== Jag2 (Protein jagged-2), Mus musculus [Q9QYE5] ==

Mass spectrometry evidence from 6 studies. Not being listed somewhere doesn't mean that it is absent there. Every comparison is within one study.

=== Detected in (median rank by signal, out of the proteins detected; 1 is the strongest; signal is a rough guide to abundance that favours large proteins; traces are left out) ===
• mini-oocytes  no. 3700 of 6000 (1 study)
• MIN6 cells  no. 4700 of 8300 (1 study)
• cortical neurons  no. 5100 of 8600 (1 study)

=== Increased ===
• oocyte-like cells (mini-oocytes) induced in culture from mouse embryonic stem cells vs fully grown oocytes collected from ovaries of mice | 4F mini-oocytes (day 21) vs in vivo fully grown oocytes | 2.1× (n=3)
• MutuDC dendritic cell line from mouse | bafilomycin A1 vs mock | 8.9× (n=3)

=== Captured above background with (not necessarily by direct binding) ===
• biotinylated proteins captured from hippocampal CA1 of mice | PSD95-TurboID in stratum radiatum vs control TurboID | quantified only in Stratum radiatum (n=4)
• anti-HA lysosome immunoprecipitates from mouse Neuro-2a neuroblastoma cells | TMEM192-3xHA anti-HA LysoIP vs untagged background, cells without human APOE | 10× (n=3)